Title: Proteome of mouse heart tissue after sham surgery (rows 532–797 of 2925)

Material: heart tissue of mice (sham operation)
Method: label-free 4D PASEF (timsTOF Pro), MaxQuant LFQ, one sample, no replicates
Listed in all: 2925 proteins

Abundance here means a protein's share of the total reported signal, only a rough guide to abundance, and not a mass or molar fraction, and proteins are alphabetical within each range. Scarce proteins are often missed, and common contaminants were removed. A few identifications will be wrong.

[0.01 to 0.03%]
Abhd11 (sn-1-specific diacylglycerol lipase ABHD11); Abracl (Costars family protein ABRACL); Aco1 (Cytoplasmic aconitate hydratase); Acta1 (Actin, alpha skeletal muscle); Actr1a (Alpha-centractin); Adipoq (Adiponectin); Adk (Adenosine kinase); Adsl (Adenylosuccinate lyase); Adss1 (Adenylosuccinate synthetase isozyme 1); Afg1l (AFG1-like ATPase); Afg3l2 (Mitochondrial inner membrane m-AAA protease component AFG3L2).
Agpat3 (1-acyl-sn-glycerol-3-phosphate acyltransferase gamma); Aldh5a1 (Succinate-semialdehyde dehydrogenase, mitochondrial); Anp32a (Acidic leucine-rich nuclear phosphoprotein 32 family member A); Apip (Methylthioribulose-1-phosphate dehydratase); Arf3/Arf1/Arf2 (ADP-ribosylation factor 3); Arf5 (ADP-ribosylation factor 5); Arl6ip5 (PRA1 family protein 3); Atox1 (Copper transport protein ATOX1); Atp1a2 (Sodium/potassium-transporting ATPase subunit alpha-2); Atp2b4 (Plasma membrane calcium-transporting ATPase 4); Atp5if1 (ATPase inhibitor, mitochondrial).
Bckdhb (2-oxoisovalerate dehydrogenase subunit beta, mitochondrial); Bdh1 (D-beta-hydroxybutyrate dehydrogenase, mitochondrial); Bicd2 (Protein bicaudal D homolog 2); Bola3 (BolA-like protein 3); Bpgm (Bisphosphoglycerate mutase); Bphl (Serine hydrolase BPHL); Bri3bp (BRI3-binding protein); Calu (Calumenin); Camk2d (Calcium/calmodulin-dependent protein kinase type II subunit delta); Cand2 (Cullin-associated NEDD8-dissociated protein 2); Cct2 (T-complex protein 1 subunit beta).
Cct3 (T-complex protein 1 subunit gamma); Cct7 (T-complex protein 1 subunit eta); Cct8 (T-complex protein 1 subunit theta); Cdc42 (Cell division control protein 42 homolog); Cdh2 (Cadherin-2); Cfl2 (Cofilin-2); Clpp (ATP-dependent Clp protease proteolytic subunit, mitochondrial); Clu (Clusterin); Cmbl (Carboxymethylenebutenolidase homolog); Col6a1 (Collagen alpha-1(VI) chain); Cops7a (COP9 signalosome complex subunit 7a).
Coq6 (Ubiquinone biosynthesis monooxygenase COQ6, mitochondrial); Coq7 (NADPH-dependent 3-demethoxyubiquinone 3-hydroxylase, mitochondrial); Cox20 (Cytochrome c oxidase assembly protein COX20, mitochondrial); Cox7a2l (Cytochrome c oxidase subunit 7A2-like, mitochondrial); Cp (Ceruloplasmin); Crip1 (Cysteine-rich protein 1); Cspg4 (Chondroitin sulfate proteoglycan 4); Ctsb (Cathepsin B); Cyb5a (Cytochrome b5); Cyb5r3 (NADH-cytochrome b5 reductase 3); Dctn2 (Dynactin subunit 2).
Ddx39b (Spliceosome RNA helicase Ddx39b); Dmd (Dystrophin); Dnaja3 (DnaJ homolog subfamily A member 3, mitochondrial); Dnm1l (Dynamin-1-like protein); Dnpep (Aspartyl aminopeptidase); Dpysl2 (Dihydropyrimidinase-related protein 2); Dtna (Dystrobrevin alpha); Dusp3 (Dual specificity protein phosphatase 3); Dync1h1 (Cytoplasmic dynein 1 heavy chain 1); Eea1 (Early endosome antigen 1); Eef1b (Elongation factor 1-beta).
Egfr (Epidermal growth factor receptor); Elob (Elongin-B); Eloc (Elongin-C); Endog (Endonuclease G, mitochondrial); Epb41 (Protein 4.1); Fabp5 (Fatty acid-binding protein 5); Fahd1 (Oxaloacetate tautomerase FAHD1, mitochondrial); Fahd2a (Oxaloacetate tautomerase Fahd2a, mitochondrial); Fam210a (Protein FAM210A); Fbp2 (Fructose-1,6-bisphosphatase isozyme 2); Fermt2 (Fermitin family homolog 2).
Fga (Fibrinogen alpha chain); Fgb (Fibrinogen beta chain); Fgg (Fibrinogen gamma chain); Fhl1 (Four and a half LIM domains protein 1); Flna (Filamin-A); Flnc (Filamin-C); Fundc2 (FUN14 domain-containing protein 2); Gc (Vitamin D-binding protein); Gcdh (Glutaryl-CoA dehydrogenase, mitochondrial); Gcsh (Glycine cleavage system H protein, mitochondrial); Gdi1 (Rab GDP dissociation inhibitor alpha).
Gfm1 (Elongation factor G, mitochondrial); Ghitm (Growth hormone-inducible transmembrane protein); Glrx3 (Glutaredoxin-3); Glrx5 (Glutaredoxin-related protein 5, mitochondrial); Gnb2 (Guanine nucleotide-binding protein G(I)/G(S)/G(T) subunit beta-2); Gng12 (Guanine nucleotide-binding protein G(I)/G(S)/G(O) subunit gamma-12); Gpx1 (Glutathione peroxidase 1); Grhpr (Glyoxylate reductase/hydroxypyruvate reductase); Gyg1 (Glycogenin-1); Gys1 (Glycogen [starch] synthase, muscle); H1-0 (Histone H1.0).
Hmgcl (Hydroxymethylglutaryl-CoA lyase, mitochondrial); Hnrnpd (Heterogeneous nuclear ribonucleoprotein D0); Hnrnpl (Heterogeneous nuclear ribonucleoprotein L); Hsd17b4 (Peroxisomal multifunctional enzyme type 2); Hspb7 (Heat shock protein beta-7); Hspb8 (Heat shock protein beta-8); Ilk (Scaffold protein ILK); Jph2 (Junctophilin-2); Khdrbs1 (KH domain-containing, RNA-binding, signal transduction-associated protein 1); Kng1 (Kininogen-1); Kyat3 (Kynurenine--oxoglutarate transaminase 3).
Lap3 (Cytosol aminopeptidase); Lman1 (Protein ERGIC-53); Lum (Lumican); Ly6c1/Ly6c2 (Lymphocyte antigen 6C1); Lypla1 (Acyl-protein thioesterase 1); Map4 (Microtubule-associated protein 4); Mars1 (Methionine--tRNA ligase, cytoplasmic); Mdp1 (Magnesium-dependent phosphatase 1); Me1 (NADP-dependent malic enzyme); Me3 (NADP-dependent malic enzyme, mitochondrial); Mecr (Enoyl-[acyl-carrier-protein] reductase, mitochondrial).
Mff (Mitochondrial fission factor); Mgst1 (Microsomal glutathione S-transferase 1); Micos10 (MICOS complex subunit Mic10); Mlycd (Malonyl-CoA decarboxylase, mitochondrial); Mmut (Methylmalonyl-CoA mutase, mitochondrial); Mrps18b (Small ribosomal subunit protein mS40); Mrps7 (Small ribosomal subunit protein uS7m); Mrrf (Ribosome-recycling factor, mitochondrial); Msra (Mitochondrial peptide methionine sulfoxide reductase); Msrb2 (Methionine-R-sulfoxide reductase B2, mitochondrial); mt-Nd2 (NADH-ubiquinone oxidoreductase chain 2).
Mtch1 (Mitochondrial carrier homolog 1); Mtx1 (Metaxin-1); Myadm (Myeloid-associated differentiation marker); Myl4 (Myosin light chain 4); Mylk3 (Myosin light chain kinase 3); Naxd (ATP-dependent (S)-NAD(P)H-hydrate dehydratase); Ndufaf2 (NADH dehydrogenase [ubiquinone] 1 alpha subcomplex assembly factor 2); Nfu1 (NFU1 iron-sulfur cluster scaffold homolog, mitochondrial); Nit2 (Omega-amidase NIT2); Nme1 (Nucleoside diphosphate kinase A); Nono (Non-POU domain-containing octamer-binding protein).
Nqo1 (NAD(P)H dehydrogenase [quinone] 1); Nsfl1c (NSFL1 cofactor p47); Nt5c3a (Cytosolic 5'-nucleotidase 3A); Ola1 (Obg-like ATPase 1); Opa3 (Optic atrophy 3 protein homolog); Otub1 (Ubiquitin thioesterase OTUB1); Pabpc1 (Polyadenylate-binding protein 1); Paics (Bifunctional phosphoribosylaminoimidazole carboxylase/phosphoribosylaminoimidazole succinocarboxamide synthetase); Pcbp1 (Poly(rC)-binding protein 1); Pck2 (Phosphoenolpyruvate carboxykinase [GTP], mitochondrial); Pdk1 ([Pyruvate dehydrogenase (acetyl-transferring)] kinase isozyme 1, mitochondrial).
Pdk2 ([Pyruvate dehydrogenase (acetyl-transferring)] kinase isozyme 2, mitochondrial); Pdlim1 (PDZ and LIM domain protein 1); Pfkl (ATP-dependent 6-phosphofructokinase, liver type); Pfkp (ATP-dependent 6-phosphofructokinase, platelet type); Pgp (Glycerol-3-phosphate phosphatase); Popdc2 (Popeye domain-containing protein 2); Ppa1 (Inorganic pyrophosphatase); Prkar1a (cAMP-dependent protein kinase type I-alpha regulatory subunit); Prkar2a (cAMP-dependent protein kinase type II-alpha regulatory subunit); Psma6 (Proteasome subunit alpha type-6); Psma7 (Proteasome subunit alpha type-7).
Psmb2 (Proteasome subunit beta type-2); Psmb4 (Proteasome subunit beta type-4); Psmc1 (26S proteasome regulatory subunit 4); Psmc2 (26S proteasome regulatory subunit 7); Psmc4 (26S proteasome regulatory subunit 6B); Psmc6 (26S proteasome regulatory subunit 10B); Ptgr3 (Prostaglandin reductase-3); Pura (Transcriptional activator protein Pur-alpha); Rab10 (Ras-related protein Rab-10); Rab11b/Rab11a (Ras-related protein Rab-11B); Rab14 (Ras-related protein Rab-14).
Rab18 (Ras-related protein Rab-18); Rab21 (Ras-related protein Rab-21); Rac1/Rac3/Rac2 (Ras-related C3 botulinum toxin substrate 1); Rack1 (Small ribosomal subunit protein RACK1); Ran (GTP-binding nuclear protein Ran); Rap1a (Ras-related protein Rap-1A); Rpl10/Rpl10l (Large ribosomal subunit protein uL16); Rpl10a (Large ribosomal subunit protein uL1); Rpl11 (Large ribosomal subunit protein uL5); Rpl13 (Large ribosomal subunit protein eL13); Rpl14 (Large ribosomal subunit protein eL14).
Rpl18a (Large ribosomal subunit protein eL20); Rpl19 (Large ribosomal subunit protein eL19); Rpl22 (Large ribosomal subunit protein eL22); Rpl23a (Large ribosomal subunit protein uL23); Rpl24 (Large ribosomal subunit protein eL24); Rpl27 (Large ribosomal subunit protein eL27); Rpl27a (Large ribosomal subunit protein uL15); Rpl3 (Large ribosomal subunit protein uL3); Rpl5 (Large ribosomal subunit protein uL18); Rpl6 (Large ribosomal subunit protein eL6); Rpl7 (Large ribosomal subunit protein uL30).
Rpl7a (Large ribosomal subunit protein eL8); Rpl9 (Large ribosomal subunit protein uL6); Rplp1 (Large ribosomal subunit protein P1); Rpn2 (Dolichyl-diphosphooligosaccharide--protein glycosyltransferase subunit 2); Rps10 (Small ribosomal subunit protein eS10); Rps14 (Small ribosomal subunit protein uS11); Rps19 (Small ribosomal subunit protein eS19); Rps2 (Small ribosomal subunit protein uS5); Rps20 (Small ribosomal subunit protein uS10); Rps24 (Small ribosomal subunit protein eS24); Rps25 (Small ribosomal subunit protein eS25).
Rps3 (Small ribosomal subunit protein uS3); Rps3a (Small ribosomal subunit protein eS1); Rps6 (Small ribosomal subunit protein eS6); Rps9 (Small ribosomal subunit protein uS4); Rras (Ras-related protein R-Ras); Rtn3 (Reticulon-3); Rtn4 (Reticulon-4); Rtn4ip1 (NAD(P)H oxidoreductase RTN4IP1, mitochondrial); RTRAF (RNA transcription, translation and transport factor protein); S100a10 (Protein S100-A10); Sar1b (Small COPII coat GTPase SAR1B).
Sdr39u1 (Epimerase family protein SDR39U1); Serpinb6 (Serpin B6); Serpinc1 (Antithrombin-III); Sfpq (Splicing factor, proline- and glutamine-rich); Sgca (Alpha-sarcoglycan); Sgcb (Beta-sarcoglycan); Sgcg (Gamma-sarcoglycan); Sh3bgr (SH3 domain-binding glutamic acid-rich protein); Slc2a4 (Solute carrier family 2, facilitated glucose transporter member 4); Slc8a1 (Sodium/calcium exchanger 1); Slirp (SRA stem-loop-interacting RNA-binding protein, mitochondrial).
Slk (STE20-like serine/threonine-protein kinase); Smarca2/Smarca4 (SWI/SNF-related matrix-associated actin-dependent regulator of chromatin subfamily A member 2); Snta1 (Alpha-1-syntrophin); Sorbs2 (Sorbin and SH3 domain-containing protein 2); Sptan1 (Spectrin alpha chain, non-erythrocytic 1); Sptb (Spectrin beta chain, erythrocytic); Srsf7 (Serine/arginine-rich splicing factor 7); St13 (Hsc70-interacting protein); Taco1 (Translational activator of cytochrome c oxidase 1); Tagln2 (Transgelin-2); Tgm2 (Protein-glutamine gamma-glutamyltransferase 2).
Timm10 (Mitochondrial import inner membrane translocase subunit Tim10); Timm23 (Mitochondrial import inner membrane translocase subunit Tim23); Timm44 (Mitochondrial import inner membrane translocase subunit TIM44); Timm50 (Mitochondrial import inner membrane translocase subunit TIM50); Timm9 (Mitochondrial import inner membrane translocase subunit Tim9); Tkt (Transketolase); Tmem143 (Transmembrane protein 143); Tmem161a (Transmembrane protein 161A); Tns1 (Tensin-1); Tns2 (Tensin-2); Tomm20 (Mitochondrial import receptor subunit TOM20 homolog).
Tomm70 (Mitochondrial import receptor subunit TOM70); Tpm4 (Tropomyosin alpha-4 chain); Tsfm (Elongation factor Ts, mitochondrial); Tuba8 (Tubulin alpha-8 chain); Tubb2a (Tubulin beta-2A chain); Txlnb (Beta-taxilin); Ube2l3 (Ubiquitin-conjugating enzyme E2 L3); Vamp3 (Vesicle-associated membrane protein 3); Ybx1 (Y-box-binding protein 1); Ybx3 (Y-box-binding protein 3); Ywhab (14-3-3 protein beta/alpha).
Ywhah (14-3-3 protein eta); Ywhaq (14-3-3 protein theta).